Title: alv-1 – 5-aminolevulinate synthase, mitochondrial in Neurospora crassa

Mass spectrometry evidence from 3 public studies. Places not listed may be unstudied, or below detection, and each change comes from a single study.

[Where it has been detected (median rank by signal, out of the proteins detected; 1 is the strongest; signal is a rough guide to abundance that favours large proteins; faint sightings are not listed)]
cultured cells  no. 650 of 3200 (2 studies, 610 to 680)
conidia  no. 2000 of 3600 (1 study)
mycelium  no. 2100 of 3600 (1 study)